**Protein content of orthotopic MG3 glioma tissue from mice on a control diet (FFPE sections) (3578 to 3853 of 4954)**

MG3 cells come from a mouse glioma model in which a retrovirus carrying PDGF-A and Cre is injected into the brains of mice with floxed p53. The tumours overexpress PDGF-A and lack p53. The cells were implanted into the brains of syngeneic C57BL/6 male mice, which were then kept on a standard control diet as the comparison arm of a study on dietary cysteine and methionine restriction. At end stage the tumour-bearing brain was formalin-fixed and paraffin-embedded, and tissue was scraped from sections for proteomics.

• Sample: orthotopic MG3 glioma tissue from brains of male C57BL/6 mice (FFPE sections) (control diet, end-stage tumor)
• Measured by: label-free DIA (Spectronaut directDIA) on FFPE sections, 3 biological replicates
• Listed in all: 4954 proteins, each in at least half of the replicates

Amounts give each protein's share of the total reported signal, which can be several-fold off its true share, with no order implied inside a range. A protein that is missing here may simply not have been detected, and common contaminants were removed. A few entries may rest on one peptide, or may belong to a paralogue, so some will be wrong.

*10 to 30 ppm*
Aatf (Protein AATF); Acad11 (Acyl-CoA dehydrogenase family member 11); Acp6 (Lysophosphatidic acid phosphatase type 6); Acsf3 (Malonate--CoA ligase ACSF3, mitochondrial); Acsm4 (Acyl-coenzyme A synthetase ACSM4, mitochondrial); Acy3 (N-acyl-aromatic-L-amino acid amidohydrolase (carboxylate-forming)); Adgrb1 (Adhesion G protein-coupled receptor B1); Adissp (Adipose-secreted signaling protein); Adss1 (Adenylosuccinate synthetase isozyme 1); Akt2 (RAC-beta serine/threonine-protein kinase); Amdhd1 (Probable imidazolonepropionase); Amdhd2 (N-acetylglucosamine-6-phosphate deacetylase); Ankrd28 (Serine/threonine-protein phosphatase 6 regulatory ankyrin repeat subunit A); Aox3 (Aldehyde oxidase 3); Ap1s1 (AP-1 complex subunit sigma-1A); Apbb1ip (Amyloid beta A4 precursor protein-binding family B member 1-interacting protein); Apeh (Acylamino-acid-releasing enzyme); Apool (MICOS complex subunit Mic27); Arxes1/Arxes2 (Adipocyte-related X-chromosome expressed sequence 1); Aspa (Aspartoacylase); Atg7 (Ubiquitin-like modifier-activating enzyme ATG7); B3gat3 (Galactosylgalactosylxylosylprotein 3-beta-glucuronosyltransferase 3); Baat (Bile acid-CoA:amino acid N-acyltransferase); Bgn (Biglycan); Bin2 (Bridging integrator 2); Cacng8 (Voltage-dependent calcium channel gamma-8 subunit).
Cand2 (Cullin-associated NEDD8-dissociated protein 2); Ccdc43 (Coiled-coil domain-containing protein 43); Cd276 (CD276 antigen); Cd93 (Complement component C1q receptor); Cdc23 (Cell division cycle protein 23 homolog); Chl1 (Neural cell adhesion molecule L1-like protein); Cldn3 (Claudin-3); Clybl (Citramalyl-CoA lyase, mitochondrial); Cntnap1 (Contactin-associated protein 1); Commd4 (COMM domain-containing protein 4); Copz2 (Coatomer subunit zeta-2); Coq3 (Ubiquinone biosynthesis O-methyltransferase, mitochondrial); Coq7 (NADPH-dependent 3-demethoxyubiquinone 3-hydroxylase, mitochondrial); Coro2a (Coronin-2A); Cpne8 (Copine-8); Crnkl1 (Crooked neck-like protein 1); Crtc1 (CREB-regulated transcription coactivator 1); Csnk1d (Casein kinase I isoform delta); Ctps2 (CTP synthase 2); Ctsh (Pro-cathepsin H); Cttnbp2nl (CTTNBP2 N-terminal-like protein); Cyb5r1 (NADH-cytochrome b5 reductase 1); Cyp2e1 (Cytochrome P450 2E1); Dcun1d1 (DCN1-like protein 1); Ddx50 (ATP-dependent RNA helicase DDX50); Dennd10 (DENN domain-containing protein 10).
Dgkz (Diacylglycerol kinase zeta); Dhx36 (ATP-dependent DNA/RNA helicase DHX36); Dock1 (Dedicator of cytokinesis protein 1); Dsc2 (Desmocollin-2); Dtx3l (E3 ubiquitin-protein ligase DTX3L); Eed (Polycomb protein EED); Efr3b (Protein EFR3 homolog B); Eif1ad (Probable RNA-binding protein EIF1AD); Elavl3 (ELAV-like protein 3); Elp5 (Elongator complex protein 5); Erlin1 (Erlin-1); Exoc7 (Exocyst complex component 7); Exog (Nuclease EXOG, mitochondrial); Exosc1 (Exosome complex component CSL4); Exosc10 (Exosome complex component 10); Ext2 (Exostosin-2); Faf2 (FAS-associated factor 2); Fam114a2 (Protein FAM114A2); Fam20b (Glycosaminoglycan xylosylkinase); Fam234b (Protein FAM234B); Fhip2a (FHF complex subunit HOOK interacting protein 2A); Flad1 (FAD synthase); Foxk1 (Forkhead box protein K1); Fto (Alpha-ketoglutarate-dependent dioxygenase FTO); Fut11 (GDP-fucose protein O-fucosyltransferase 4); Gabbr1 (Gamma-aminobutyric acid type B receptor subunit 1).
Gabrg2 (Gamma-aminobutyric acid receptor subunit gamma-2); Galm (Galactose mutarotase); Gas7 (Growth arrest-specific protein 7); Gfra1 (GDNF family receptor alpha-1); Ggt7 (Glutathione hydrolase 7); Glyat (Glycine N-acyltransferase); Gmfg (Glia maturation factor gamma); Gna12 (Guanine nucleotide-binding protein subunit alpha-12); Gnl3 (Guanine nucleotide-binding protein-like 3); Gnpnat1 (Glucosamine 6-phosphate N-acetyltransferase); GOLGA7B (Golgin subfamily A member 7B); Golim4 (Golgi integral membrane protein 4); Gosr1 (Golgi SNAP receptor complex member 1); Grn (Progranulin); Gulo (L-gulonolactone oxidase); H2-Q10 (H-2 class I histocompatibility antigen, Q10 alpha chain); Hars2 (Histidine--tRNA ligase, mitochondrial); Hebp1 (Heme-binding protein 1); Hsdl1 (Inactive hydroxysteroid dehydrogenase-like protein 1); Hycc2 (Hyccin 2); Ifi214/Pyhin1 (Pyrin and HIN domain-containing protein 1-like); Ighg1 (Ig gamma-1 chain C region secreted form); Iglon5 (IgLON family member 5); Inpp1 (Inositol polyphosphate 1-phosphatase); Itgam (Integrin alpha-M); Itgb3 (Integrin beta-3).
Kalrn (Kalirin); Kctd16 (BTB/POZ domain-containing protein KCTD16); Kifbp (KIF-binding protein); Klc3 (Kinesin light chain 3); Kmo (Kynurenine 3-monooxygenase); Lama2 (Laminin subunit alpha-2); Ldhd (Probable D-lactate dehydrogenase, mitochondrial); Lgalsl (Galectin-related protein); Llgl1 (Lethal(2) giant larvae protein homolog 1); Lonp2 (Lon protease homolog 2, peroxisomal); Lrch3 (DISP complex protein LRCH3); Lrp11 (Low-density lipoprotein receptor-related protein 11); Lrrc7 (Leucine-rich repeat-containing protein 7); Lsm14b (Protein LSM14 homolog B); Lysmd1 (LysM and putative peptidoglycan-binding domain-containing protein 1); Mad2l1 (Mitotic spindle assembly checkpoint protein MAD2A); Maip1 (m-AAA protease-interacting protein 1, mitochondrial); Man1a2 (Mannosyl-oligosaccharide 1,2-alpha-mannosidase IB); Man2a1 (Alpha-mannosidase 2); Mapk8ip3 (C-Jun-amino-terminal kinase-interacting protein 3); Mcat (Malonyl-CoA-acyl carrier protein transacylase, mitochondrial); Mcmbp (Mini-chromosome maintenance complex-binding protein); Mcts2 (Malignant T-cell-amplified sequence 2); Med15 (Mediator of RNA polymerase II transcription subunit 15); Med22 (Mediator of RNA polymerase II transcription subunit 22); Mepce (7SK snRNA methylphosphate capping enzyme).
Micos13 (MICOS complex subunit MIC13); Mios (GATOR2 complex protein MIOS); Mitf/Tfe3 (Microphthalmia-associated transcription factor); Mras (Ras-related protein M-Ras); Mre11 (Double-strand break repair protein MRE11); Mrpl19 (Large ribosomal subunit protein bL19m); Mrpl20 (Large ribosomal subunit protein bL20m); Mrpl23 (Large ribosomal subunit protein uL23m); Mrpl37 (Large ribosomal subunit protein mL37); Mrpl9 (Large ribosomal subunit protein bL9m); Mrps11 (Small ribosomal subunit protein uS11m); Mrps14 (Small ribosomal subunit protein uS14m); Msi1 (RNA-binding protein Musashi homolog 1); Mtpap (Poly(A) RNA polymerase, mitochondrial); Mvp (Major vault protein); Mxra7 (Matrix-remodeling-associated protein 7); Nat10 (RNA cytidine acetyltransferase); Natd1 (Protein NATD1); Nek9 (Serine/threonine-protein kinase Nek9); Nlgn2 (Neuroligin-2); Nr3c1 (Glucocorticoid receptor); Ntng2 (Netrin-G2); Nub1 (NEDD8 ultimate buster 1); Nup50 (Nuclear pore complex protein Nup50); Nxf1 (Nuclear RNA export factor 1); Oard1 (ADP-ribose glycohydrolase OARD1).
Opalin (Opalin); Osbpl2 (Oxysterol-binding protein-related protein 2); Paf1 (RNA polymerase II-associated factor 1 homolog); Pbx1 (Pre-B-cell leukemia transcription factor 1); Pdgfra (Platelet-derived growth factor receptor alpha); Pdk1 ([Pyruvate dehydrogenase (acetyl-transferring)] kinase isozyme 1, mitochondrial); Pdk2 ([Pyruvate dehydrogenase (acetyl-transferring)] kinase isozyme 2, mitochondrial); Pdpk1 (3-phosphoinositide-dependent protein kinase 1); Pds5a (Sister chromatid cohesion protein PDS5 homolog A); Pecr (Peroxisomal trans-2-enoyl-CoA reductase); Pex5l (PEX5-related protein); Pfkfb1 (6-phosphofructo-2-kinase/fructose-2,6-bisphosphatase 1); Pik3r4 (Phosphoinositide 3-kinase regulatory subunit 4); Pkn1 (Serine/threonine-protein kinase N1); Pkn2 (Serine/threonine-protein kinase N2); Plbd1 (Phospholipase B-like 1); Plekho2 (Pleckstrin homology domain-containing family O member 2); Plg (Plasminogen); Ppig (Peptidyl-prolyl cis-trans isomerase G); Ppm1e (Protein phosphatase 1E); Ppp1r10 (Serine/threonine-protein phosphatase 1 regulatory subunit 10); Ppp1r1b (Protein phosphatase 1 regulatory subunit 1B); Ppp1r21 (Protein phosphatase 1 regulatory subunit 21); Prkab1 (5'-AMP-activated protein kinase subunit beta-1); Prp4k (Serine/threonine-protein kinase PRP4 homolog); Psmg3 (Proteasome assembly chaperone 3).
Ptpn9 (Tyrosine-protein phosphatase non-receptor type 9); Pxn (Paxillin); Q9CYI0 (Protein Njmu-R1); R3hdm2 (R3H domain-containing protein 2); Rab4a (Ras-related protein Rab-4A); Rabgap1 (Rab GTPase-activating protein 1); Rabggtb (Geranylgeranyl transferase type-2 subunit beta); Rabif (Guanine nucleotide exchange factor MSS4); Rapgef2 (Rap guanine nucleotide exchange factor 2); Reep1 (Receptor expression-enhancing protein 1); Reep6 (Receptor expression-enhancing protein 6); Rfc1 (Replication factor C subunit 1); Rgs14 (Regulator of G-protein signaling 14); Rgs7bp (Regulator of G-protein signaling 7-binding protein); Ric8a (Chaperone Ric-8A); Rims1 (Regulating synaptic membrane exocytosis protein 1); Rnase4 (Ribonuclease 4); Rnf40 (E3 ubiquitin-protein ligase BRE1B); Rock1 (Rho-associated protein kinase 1); Rpf2 (Ribosome production factor 2 homolog); Rps19bp1 (Active regulator of SIRT1); Rraga (Ras-related GTP-binding protein A); Rrp1 (Ribosomal RNA processing protein 1 homolog A); Rrp12 (RRP12-like protein); Scai (Protein SCAI); Scamp2 (Secretory carrier-associated membrane protein 2).
Scn1b (Sodium channel regulatory subunit beta-1); Scrib (Protein scribble homolog); Sdc3 (Syndecan-3); Sdhc (Succinate dehydrogenase cytochrome b560 subunit, mitochondrial); Sec16a (Protein transport protein Sec16A); Sec22a (Vesicle-trafficking protein SEC22a); Seh1l (Nucleoporin SEH1); Senp3 (Sentrin-specific protease 3); Setd7 (Histone-lysine N-methyltransferase SETD7); Sez6l (Seizure 6-like protein); Shroom2 (Protein Shroom2); Sil1 (Nucleotide exchange factor SIL1); Slc27a1 (Long-chain fatty acid transport protein 1); Slc27a6 (Long-chain fatty acid transport protein 6); Slc35f6 (Solute carrier family 35 member F6); Slc38a1 (Sodium-coupled neutral amino acid symporter 1); Slc44a1 (Choline transporter-like protein 1); Slc6a9 (Sodium- and chloride-dependent glycine transporter 1); Snta1 (Alpha-1-syntrophin); Spag7 (Sperm-associated antigen 7); Spire1 (Protein spire homolog 1); Spryd4 (SPRY domain-containing protein 4); Srgap2 (SLIT-ROBO Rho GTPase-activating protein 2); Srgap3 (SLIT-ROBO Rho GTPase-activating protein 3); Stard5 (StAR-related lipid transfer protein 5); Sting1 (Stimulator of interferon genes protein).
Stk25 (Serine/threonine-protein kinase 25); Stk38l (Serine/threonine-protein kinase 38-like); Sts (Steryl-sulfatase); Stx16 (Syntaxin-16); Stx8 (Syntaxin-8); Sun2 (SUN domain-containing protein 2); Supt4h1a/Supt4h1b (Transcription elongation factor SPT4-A); Synj2bp (Synaptojanin-2-binding protein); Syvn1 (E3 ubiquitin-protein ligase synoviolin); Tab1 (TGF-beta-activated kinase 1 and MAP3K7-binding protein 1); Tcp11l1 (T-complex protein 11-like protein 1); Tgoln1/Tgoln2 (Trans-Golgi network integral membrane protein 1); Thnsl1 (Threonine synthase-like 1); Thoc6 (THO complex subunit 6 homolog); Tmed1 (Transmembrane emp24 domain-containing protein 1); Tnpo2 (Transportin-2); Tomm40l (Mitochondrial import receptor subunit TOM40B); Tomm6 (Mitochondrial import receptor subunit TOM6 homolog); Tor1aip2 (Torsin-1A-interacting protein 2); Tor1b (Torsin-1B); Trex1 (Three-prime repair exonuclease 1); Trim25 (E3 ubiquitin/ISG15 ligase TRIM25); Trim46 (Tripartite motif-containing protein 46); Tsen34 (tRNA-splicing endonuclease subunit Sen34); Tsr1 (Pre-rRNA-processing protein TSR1 homolog); Tstd3 (Thiosulfate sulfurtransferase/rhodanese-like domain-containing protein 3).
Ttc7b (Tetratricopeptide repeat protein 7B); Tusc2 (Tumor suppressor candidate 2); Ubac1 (Ubiquitin-associated domain-containing protein 1); Ube2j1 (Ubiquitin-conjugating enzyme E2 J1); Ube2z (Ubiquitin-conjugating enzyme E2 Z); Ubxn6 (UBX domain-containing protein 6); Upf2 (Regulator of nonsense transcripts 2); Usp8 (Ubiquitin carboxyl-terminal hydrolase 8); Vps53 (Vacuolar protein sorting-associated protein 53 homolog); Vwa1 (von Willebrand factor A domain-containing protein 1); Washc4 (WASH complex subunit 4); Wdr11 (WD repeat-containing protein 11); Wdr13 (WD repeat-containing protein 13); Wdr4 (tRNA (guanine-N(7)-)-methyltransferase non-catalytic subunit WDR4); Wdr54 (WD repeat-containing protein 54); Wrnip1 (ATPase WRNIP1).